Polar metabolites in Prochlorococcus MED4 cultures 36 hours after low-dose P-SSP7 infection

Non-axenic Prochlorococcus marinus MED4 cultures received the T7-like cyanophage P-SSP7 at about one virus per thousand host cells. They were compared with uninfected cultures at 36 hours. At this low starting dose, infection spreads through the culture over successive rounds of lysis. Particulate polar metabolites were measured by HILIC LC-MS in positive mode.

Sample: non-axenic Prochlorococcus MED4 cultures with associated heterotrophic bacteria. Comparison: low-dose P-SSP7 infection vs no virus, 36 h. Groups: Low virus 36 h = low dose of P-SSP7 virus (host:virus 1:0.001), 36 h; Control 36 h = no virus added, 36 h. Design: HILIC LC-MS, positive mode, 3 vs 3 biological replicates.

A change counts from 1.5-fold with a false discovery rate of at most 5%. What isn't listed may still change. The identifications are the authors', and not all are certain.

Of 39 compounds tested, 3 were higher and none lower in “Low virus 36 h” than in “Control 36 h”.

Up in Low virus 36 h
Deoxyadenosine [5.4-fold, 3/3 agree]
Cytosine [3.9-fold, 3/3 agree]
Hypoxanthine [3.3-fold, 3/3 agree]

Deoxyadenosine, cytosine and hypoxanthine rise; these are breakdown products of nucleic acids. That fits a T7-like phage degrading host DNA as infection spreads.